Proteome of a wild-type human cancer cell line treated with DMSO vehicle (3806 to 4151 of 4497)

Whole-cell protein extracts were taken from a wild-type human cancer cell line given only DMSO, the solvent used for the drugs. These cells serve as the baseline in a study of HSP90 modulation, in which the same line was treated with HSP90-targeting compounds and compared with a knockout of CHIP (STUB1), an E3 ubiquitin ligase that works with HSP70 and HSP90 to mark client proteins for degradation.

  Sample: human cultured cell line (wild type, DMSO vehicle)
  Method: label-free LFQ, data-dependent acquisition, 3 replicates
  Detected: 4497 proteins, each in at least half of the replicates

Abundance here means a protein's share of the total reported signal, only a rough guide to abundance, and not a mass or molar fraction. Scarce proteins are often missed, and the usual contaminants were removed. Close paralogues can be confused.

gene	description	share (ppm)
POLRMT	DNA-directed RNA polymerase, mitochondrial	5.2
GOLGA3	Golgin subfamily A member 3	5.2
TMBIM6	Bax inhibitor 1	5.2
NEK7	Serine/threonine-protein kinase Nek7	5.2
VPS51	Vacuolar protein sorting-associated protein 51 homolog	5.2
CCDC97	Coiled-coil domain-containing protein 97	5.2
CHTF18	Chromosome transmission fidelity protein 18 homolog	5.2
MED14	Mediator of RNA polymerase II transcription subunit 14	5.2
KNSTRN	Small kinetochore-associated protein	5.2
KDELR1	ER lumen protein-retaining receptor 1	5.2
VMA21	Vacuolar ATPase assembly integral membrane protein VMA21	5.1
PLCH1	1-phosphatidylinositol 4,5-bisphosphate phosphodiesterase eta-1	5.1
GGA1	ADP-ribosylation factor-binding protein GGA1	5.1
ZMYND11	Zinc finger MYND domain-containing protein 11	5.1
DDA1	DET1- and DDB1-associated protein 1	5.1
SEPHS2	Selenide, water dikinase 2	5.1
HDHD2	Haloacid dehalogenase-like hydrolase domain-containing protein 2	5.1
COMMD6	COMM domain-containing protein 6	5.1
ATRX	Transcriptional regulator ATRX	5.1
HIP1	Huntingtin-interacting protein 1	5.1
CHMP4A	Charged multivesicular body protein 4a	5.1
NFYB	Nuclear transcription factor Y subunit beta	5.1
EXOC5	Exocyst complex component 5	5.1
RMND5A	E3 ubiquitin-protein transferase RMND5A	5.1
IMPACT	Protein IMPACT	5.1
MED4	Mediator of RNA polymerase II transcription subunit 4	5
OCRL	Inositol polyphosphate 5-phosphatase OCRL	5
SLC19A1	Reduced folate transporter	5
ASDURF	ASNSD1 upstream open reading frame protein	5
POLE2	DNA polymerase epsilon subunit 2	5
ELMOD2	ELMO domain-containing protein 2	5
TBC1D23	TBC1 domain family member 23	5
DDR1	Epithelial discoidin domain-containing receptor 1	4.9
CRIPT	Cysteine-rich PDZ-binding protein	4.9
MIA2/CTAGE1	Melanoma inhibitory activity protein 2	4.9
TRABD	TraB domain-containing protein	4.9
TSR2	Pre-rRNA-processing protein TSR2 homolog	4.9
MAGED1	Melanoma-associated antigen D1	4.9
PLD2	Phospholipase D2	4.9
MANBAL	Protein MANBAL	4.9
S100P	Protein S100-P	4.9
USP16	Ubiquitin carboxyl-terminal hydrolase 16	4.9
C11orf54	Ester hydrolase C11orf54	4.9
SUDS3	Sin3 histone deacetylase corepressor complex component SDS3	4.9
MPV17	Mitochondrial inner membrane protein Mpv17	4.9
ANKRD28	Serine/threonine-protein phosphatase 6 regulatory ankyrin repeat subunit A	4.9
TRIM59	Tripartite motif-containing protein 59	4.9
TARBP2	RISC-loading complex subunit TARBP2	4.8
DMAP1	DNA methyltransferase 1-associated protein 1	4.8
FAIM	Fas apoptotic inhibitory molecule 1	4.8
ATAD3B	ATPase family AAA domain-containing protein 3B	4.8
AVL9	Late secretory pathway protein AVL9 homolog	4.8
TSTD1	Thiosulfate:glutathione sulfurtransferase	4.8
ARK2N	Protein ARK2N	4.8
ZC3H7A	Zinc finger CCCH domain-containing protein 7A	4.8
RPS19BP1	Active regulator of SIRT1	4.8
NAA35	N-alpha-acetyltransferase 35, NatC auxiliary subunit	4.8
PYGO2	Pygopus homolog 2	4.8
CARMIL1	F-actin-uncapping protein LRRC16A	4.8
PLCG2	1-phosphatidylinositol 4,5-bisphosphate phosphodiesterase gamma-2	4.8
HS2ST1	Heparan sulfate 2-O-sulfotransferase 1	4.8
CASP2	Caspase-2	4.7
MT-CYB	Cytochrome b	4.7
ISG20L2	Interferon-stimulated 20 kDa exonuclease-like 2	4.7
MARS2	Methionine--tRNA ligase, mitochondrial	4.7
PYGL	Glycogen phosphorylase, liver form	4.7
FZD6	Frizzled-6	4.7
TFIP11	Tuftelin-interacting protein 11	4.7
MAPK9	Mitogen-activated protein kinase 9	4.7
YEATS4	YEATS domain-containing protein 4	4.7
RAB12	Ras-related protein Rab-12	4.7
TAB1	TGF-beta-activated kinase 1 and MAP3K7-binding protein 1	4.7
PFKFB3	6-phosphofructo-2-kinase/fructose-2,6-bisphosphatase 3	4.7
INTS10	Integrator complex subunit 10	4.7
NGDN	Neuroguidin	4.7
SLC16A3	Monocarboxylate transporter 4	4.6
ANK3	Ankyrin-3	4.6
BDH2	Dehydrogenase/reductase SDR family member 6	4.6
LLGL1	Lethal(2) giant larvae protein homolog 1	4.6
SMARCAD1	SWI/SNF-related matrix-associated actin-dependent regulator of chromatin subfamily A containing DEAD/H box 1	4.6
ARHGAP5	Rho GTPase-activating protein 5	4.6
TOLLIP	Toll-interacting protein	4.6
NIPSNAP2	Protein NipSnap homolog 2	4.6
FARS2	Phenylalanine--tRNA ligase, mitochondrial	4.6
PDCD2L	Programmed cell death protein 2-like	4.6
POLR2F	DNA-directed RNA polymerases I, II, and III subunit RPABC2	4.6
PTK2	Focal adhesion kinase 1	4.6
SNTB2	Beta-2-syntrophin	4.6
RBM5	RNA-binding protein 5	4.6
ADAM15	Disintegrin and metalloproteinase domain-containing protein 15	4.6
BPHL	Serine hydrolase BPHL	4.5
CEP55	Centrosomal protein of 55 kDa	4.5
DPH5	Diphthine methyl ester synthase	4.5
C1orf122	Uncharacterized protein C1orf122	4.5
ABI2	Abl interactor 2	4.5
SPATS2L	SPATS2-like protein	4.5
GLA	Alpha-galactosidase A	4.5
RRP7A	Ribosomal RNA-processing protein 7 homolog A	4.5
SUGP2	SURP and G-patch domain-containing protein 2	4.5
TSPAN15	Tetraspanin-15	4.5
DOCK8	Dedicator of cytokinesis protein 8	4.5
TRAM1	Translocating chain-associated membrane protein 1	4.5
MECP2	Methyl-CpG-binding protein 2	4.5
DECR2	Peroxisomal 2,4-dienoyl-CoA reductase [(3E)-enoyl-CoA-producing]	4.5
NR3C1	Glucocorticoid receptor	4.5
TTI2	TELO2-interacting protein 2	4.4
SCAF1	Splicing factor, arginine/serine-rich 19	4.4
PINX1	PIN2/TERF1-interacting telomerase inhibitor 1	4.4
ZNF830	Zinc finger protein 830	4.4
D2HGDH	D-2-hydroxyglutarate dehydrogenase, mitochondrial	4.4
FAHD2A/FAHD2B	Oxaloacetate tautomerase FAHD2A, mitochondrial	4.4
EPB41	Protein 4.1	4.4
ADO	2-aminoethanethiol dioxygenase	4.4
AGTRAP	Type-1 angiotensin II receptor-associated protein	4.4
ZNF330	Zinc finger protein 330	4.4
USP19	Ubiquitin carboxyl-terminal hydrolase 19	4.4
LRATD2	Protein LRATD2	4.4
NIT1	Deaminated glutathione amidase	4.3
IKBKG	NF-kappa-B essential modulator	4.3
SNX9	Sorting nexin-9	4.3
GTF2H2C/GTF2H2	General transcription factor IIH subunit 2-like protein	4.3
THEM4	Acyl-coenzyme A thioesterase THEM4	4.3
UQCC6	Ubiquinol-cytochrome c reductase complex assembly factor 6	4.3
BNIP1	Vesicle transport protein SEC20	4.3
ROCK1	Rho-associated protein kinase 1	4.3
UTP23	rRNA-processing protein UTP23 homolog	4.3
STK39	STE20/SPS1-related proline-alanine-rich protein kinase	4.3
SLC4A7	Sodium bicarbonate cotransporter 3	4.3
CREBBP	CREB-binding protein	4.3
CLN3	Battenin	4.3
MFN1	Mitofusin-1	4.3
RPAP1	RNA polymerase II-associated protein 1	4.3
FUCA2	Plasma alpha-L-fucosidase	4.3
MEA1	Male-enhanced antigen 1	4.3
MAP1S	Microtubule-associated protein 1S	4.3
MARK3	MAP/microtubule affinity-regulating kinase 3	4.2
CDC45	Cell division control protein 45 homolog	4.2
PTCD1	Pentatricopeptide repeat-containing protein 1, mitochondrial	4.2
ATXN2	Ataxin-2	4.2
CANT1	Soluble calcium-activated nucleotidase 1	4.2
BCAR1	Breast cancer anti-estrogen resistance protein 1	4.2
DUSP9	Dual specificity protein phosphatase 9	4.2
RPS6KB2	Ribosomal protein S6 kinase beta-2	4.2
MED19	Mediator of RNA polymerase II transcription subunit 19	4.2
SAP130	Histone deacetylase complex subunit SAP130	4.2
DVL2/DVL3	Segment polarity protein dishevelled homolog DVL-2	4.2
ZNF687	Zinc finger protein 687	4.2
SURF1	Surfeit locus protein 1	4.2
RPP25L	Ribonuclease P protein subunit p25-like protein	4.2
KYAT3	Kynurenine--oxoglutarate transaminase 3	4.2
CHAF1B	Chromatin assembly factor 1 subunit B	4.2
FBXO21	F-box only protein 21	4.2
NVL	Nuclear valosin-containing protein-like	4.2
COX11	Cytochrome c oxidase assembly protein COX11, mitochondrial	4.1
WDR73	Integrator complex assembly factor WDR73	4.1
POLR1H	DNA-directed RNA polymerase I subunit RPA12	4.1
TBC1D24	TBC1 domain family member 24	4.1
ABT1	Activator of basal transcription 1	4.1
SPRYD7	SPRY domain-containing protein 7	4.1
NUF2	Kinetochore protein Nuf2	4.1
MSH3	DNA mismatch repair protein Msh3	4.1
ARAF	Serine/threonine-protein kinase A-Raf	4.1
ICMT	Protein-S-isoprenylcysteine O-methyltransferase	4.1
ASCC2	Activating signal cointegrator 1 complex subunit 2	4.1
SNX8	Sorting nexin-8	4.1
NEDD1	Protein NEDD1	4
LIPA	Lysosomal acid lipase/cholesteryl ester hydrolase	4
MICU1	Calcium uptake protein 1, mitochondrial	4
MICOS10	MICOS complex subunit MIC10	4
C3orf38	Uncharacterized protein C3orf38	4
ABHD16A	Phosphatidylserine lipase ABHD16A	4
ITSN2	Intersectin-2	4
TPBG	Trophoblast glycoprotein	4
SLC30A5	Proton-coupled zinc antiporter SLC30A5	4
IGBP1	Immunoglobulin-binding protein 1	4
VPS16	Vacuolar protein sorting-associated protein 16 homolog	4
TACC1	Transforming acidic coiled-coil-containing protein 1	4
NUSAP1	Nucleolar and spindle-associated protein 1	4
RRP36	Ribosomal RNA processing protein 36 homolog	4
ATF7IP	Activating transcription factor 7-interacting protein 1	4
TOM1	Target of Myb1 membrane trafficking protein	3.9
STX18	Syntaxin-18	3.9
NUDT16	U8 snoRNA-decapping enzyme	3.9
PSMG4	Proteasome assembly chaperone 4	3.9
PKMYT1	Membrane-associated tyrosine- and threonine-specific cdc2-inhibitory kinase	3.9
RETSAT	All-trans-retinol 13,14-reductase	3.9
MAN1A2	Mannosyl-oligosaccharide 1,2-alpha-mannosidase IB	3.9
CDC42SE1	CDC42 small effector protein 1	3.9
FBH1	F-box DNA helicase 1	3.9
ZFP91	E3 ubiquitin-protein ligase ZFP91	3.9
TBK1	Serine/threonine-protein kinase TBK1	3.9
SEZ6L2	Seizure 6-like protein 2	3.9
RIOX1	Ribosomal oxygenase 1	3.9
FUT8	Alpha-(1,6)-fucosyltransferase	3.9
RAB3GAP2	Rab3 GTPase-activating protein non-catalytic subunit	3.9
DOCK7	Dedicator of cytokinesis protein 7	3.9
SLC39A14	Metal cation symporter ZIP14	3.9
PATL1	Protein PAT1 homolog 1	3.8
METTL14	N(6)-adenosine-methyltransferase non-catalytic subunit METTL14	3.8
TAF9/TAF9B	Transcription initiation factor TFIID subunit 9	3.8
MGAT1	Alpha-1,3-mannosyl-glycoprotein 2-beta-N-acetylglucosaminyltransferase	3.8
GCHFR	GTP cyclohydrolase 1 feedback regulatory protein	3.8
PANK4	4'-phosphopantetheine phosphatase	3.8
SELENOO	Protein adenylyltransferase SelO, mitochondrial	3.8
DAGLB	Diacylglycerol lipase-beta	3.8
CAMSAP2	Calmodulin-regulated spectrin-associated protein 2	3.8
AFG2B	ATPase family gene 2 protein homolog B	3.8
MLST8	Target of rapamycin complex subunit LST8	3.8
GPR107	Protein GPR107	3.8
INTS8	Integrator complex subunit 8	3.8
KCT2	Keratinocyte-associated transmembrane protein 2	3.8
CDC27	Cell division cycle protein 27 homolog	3.7
JUND	Transcription factor JunD	3.7
CRYL1	Lambda-crystallin homolog	3.7
BCL9L	B-cell CLL/lymphoma 9-like protein	3.7
P2RX4	P2X purinoceptor 4	3.7
USP22	Ubiquitin carboxyl-terminal hydrolase 22	3.7
NFKBIA	NF-kappa-B inhibitor alpha	3.7
APLP2	Amyloid beta precursor like protein 2	3.7
LACTB	Serine beta-lactamase-like protein LACTB, mitochondrial	3.7
C19orf25	UPF0449 protein C19orf25	3.7
FHIP2A	FHF complex subunit HOOK interacting protein 2A	3.7
CHAC2	Glutathione-specific gamma-glutamylcyclotransferase 2	3.7
ACTR6	Actin-related protein 6	3.7
CETN3	Centrin-3	3.7
TMEM237	Transmembrane protein 237	3.7
SAC3D1	SAC3 domain-containing protein 1	3.7
IRF2BP2	Interferon regulatory factor 2-binding protein 2	3.7
CSTF2T	Cleavage stimulation factor subunit 2 tau variant	3.7
MPLKIP	M-phase-specific PLK1-interacting protein	3.6
DLGAP5	Disks large-associated protein 5	3.6
RRAS2	Ras-related protein R-Ras2	3.6
YIPF6	Protein YIPF6	3.6
NOPCHAP1	NOP protein chaperone 1	3.6
PRMT3	Protein arginine N-methyltransferase 3	3.6
TERF2	Telomeric repeat-binding factor 2	3.6
PHF14	PHD finger protein 14	3.6
RAI1	Retinoic acid-induced protein 1	3.6
MED8	Mediator of RNA polymerase II transcription subunit 8	3.6
ERI3	ERI1 exoribonuclease 3	3.6
PLBD2	Putative phospholipase B-like 2	3.6
UAP1	UDP-N-acetylhexosamine pyrophosphorylase	3.6
POGLUT1	Protein O-glucosyltransferase 1	3.6
RWDD4	RWD domain-containing protein 4	3.5
MPZL1	Myelin protein zero-like protein 1	3.5
LPIN3	Phosphatidate phosphatase LPIN3	3.5
DCTD	Deoxycytidylate deaminase	3.5
RSBN1L	Lysine-specific demethylase RSBN1L	3.5
ERBB2	Receptor tyrosine-protein kinase erbB-2	3.5
LYRM2	LYR motif-containing protein 2	3.5
HDGFL3	Hepatoma-derived growth factor-related protein 3	3.5
DNMT3B	DNA (cytosine-5)-methyltransferase 3B	3.5
RBM33	RNA-binding protein 33	3.5
ADGRE5	Adhesion G protein-coupled receptor E5	3.5
RABGGTB	Geranylgeranyl transferase type-2 subunit beta	3.5
STAT5B/STAT5A	Signal transducer and activator of transcription 5B	3.5
STX10	Syntaxin-10	3.5
MSRB2	Methionine-R-sulfoxide reductase B2, mitochondrial	3.4
BEND3	BEN domain-containing protein 3	3.4
TSSC4	U5 small nuclear ribonucleoprotein TSSC4	3.4
YTHDF3	YTH domain-containing family protein 3	3.4
OS9	Protein OS-9	3.4
ETHE1	Persulfide dioxygenase ETHE1, mitochondrial	3.4
NCS1	Neuronal calcium sensor 1	3.4
MTMR14	Phosphatidylinositol-3,5-bisphosphate 3-phosphatase MTMR14	3.4
CHAF1A	Chromatin assembly factor 1 subunit A	3.4
ISCA2	Iron-sulfur cluster assembly 2 homolog, mitochondrial	3.4
ERC1	ELKS/Rab6-interacting/CAST family member 1	3.4
NAF1	H/ACA ribonucleoprotein complex non-core subunit NAF1	3.4
PPIL2	RING-type E3 ubiquitin-protein ligase PPIL2	3.4
IFT22	Intraflagellar transport protein 22 homolog	3.4
MED30	Mediator of RNA polymerase II transcription subunit 30	3.4
FAM120B	Constitutive coactivator of peroxisome proliferator-activated receptor gamma	3.4
ZBTB7B	Zinc finger and BTB domain-containing protein 7B	3.4
USP48	Ubiquitin carboxyl-terminal hydrolase 48	3.4
ECT2	Protein ECT2	3.3
NCOR1	Nuclear receptor corepressor 1	3.3
DYRK1B/DYRK1A	Dual specificity tyrosine-phosphorylation-regulated kinase 1B	3.3
NAT1	Arylamine N-acetyltransferase 1	3.3
WARS2	Tryptophan--tRNA ligase, mitochondrial	3.3
KCTD9	BTB/POZ domain-containing protein KCTD9	3.3
HDAC3	Histone deacetylase 3	3.3
COMMD1	COMM domain-containing protein 1	3.3
ERLEC1	Endoplasmic reticulum lectin 1	3.3
CBR4	3-oxoacyl-[acyl-carrier-protein] reductase	3.3
ECD	Protein ecdysoneless homolog	3.3
ADAM10	Disintegrin and metalloproteinase domain-containing protein 10	3.3
HMG20B	SWI/SNF-related matrix-associated actin-dependent regulator of chromatin subfamily E member 1-related	3.3
EEF2K	Eukaryotic elongation factor 2 kinase	3.3
ATP6V0A2	V-type proton ATPase 116 kDa subunit a 2	3.3
TBPL1	TATA box-binding protein-like 1	3.3
REPIN1	DNA-binding protein REPIN1	3.3
CASC3	Protein CASC3	3.2
IFRD1	Interferon-related developmental regulator 1	3.2
ITGA3	Integrin alpha-3	3.2
UBAC1	Ubiquitin-associated domain-containing protein 1	3.2
SDCBP	Syntenin-1	3.2
PPP1R3D	Protein phosphatase 1 regulatory subunit 3D	3.2
C18orf32	UPF0729 protein C18orf32	3.2
YIF1A	Protein YIF1A	3.2
MBD1	Methyl-CpG-binding domain protein 1	3.2
BRAP	BRCA1-associated protein	3.2
NFKB2	Nuclear factor NF-kappa-B p100 subunit	3.2
DNAJB4	DnaJ homolog subfamily B member 4	3.2
TOE1	Target of EGR1 protein 1	3.2
FN3KRP	Ketosamine-3-kinase	3.2
MEAF6	Chromatin modification-related protein MEAF6	3.2
PDK3	[Pyruvate dehydrogenase (acetyl-transferring)] kinase isozyme 3, mitochondrial	3.2
SLC50A1	Sugar transporter SWEET1	3.1
UAP1L1	UDP-N-acetylhexosamine pyrophosphorylase-like protein 1	3.1
NRF1	Nuclear respiratory factor 1	3.1
VPS52	Vacuolar protein sorting-associated protein 52 homolog	3.1
FOXK2	Forkhead box protein K2	3.1
IFRD2	Interferon-related developmental regulator 2	3.1
SNX4	Sorting nexin-4	3.1
MOCS3	Adenylyltransferase and sulfurtransferase MOCS3	3.1
PLXNB2	Plexin-B2	3.1
ZNF511	Zinc finger protein 511	3.1
C17orf75	Protein Njmu-R1	3.1
RPF1	Ribosome production factor 1	3.1
TRAPPC13	Trafficking protein particle complex subunit 13	3.1
UBR2	E3 ubiquitin-protein ligase UBR2	3.1
RTN4IP1	NAD(P)H oxidoreductase RTN4IP1, mitochondrial	3
ERF	ETS domain-containing transcription factor ERF	3
BLOC1S5	Biogenesis of lysosome-related organelles complex 1 subunit 5	3
IGF1R	Insulin-like growth factor 1 receptor	3
PVR	Poliovirus receptor	3
DICER1	Endoribonuclease Dicer	3
ANKZF1	tRNA endonuclease ANKZF1	3
ACBD7	Acyl-CoA-binding domain-containing protein 7	3
HECTD3	E3 ubiquitin-protein ligase HECTD3	3
MED27	Mediator of RNA polymerase II transcription subunit 27	2.9
PRKRIP1	PRKR-interacting protein 1	2.9
ARHGEF10	Rho guanine nucleotide exchange factor 10	2.9
UNC5C	Netrin receptor UNC5C	2.9
MAP2K4	Dual specificity mitogen-activated protein kinase kinase 4	2.9
RBM15B	Putative RNA-binding protein 15B	2.9
ANKRD46	Ankyrin repeat domain-containing protein 46	2.9
SNIP1	Smad nuclear-interacting protein 1	2.9
TPM1	Tropomyosin alpha-1 chain	2.9
LYRM4	LYR motif-containing protein 4	2.9
SLC25A17	Peroxisomal membrane protein PMP34	2.9
PCIF1	mRNA (2'-O-methyladenosine-N(6)-)-methyltransferase	2.9
ERAP1	Endoplasmic reticulum aminopeptidase 1	2.9
PPP2R2D	Serine/threonine-protein phosphatase 2A 55 kDa regulatory subunit B delta isoform	2.9
RNASEH2B	Ribonuclease H2 subunit B	2.9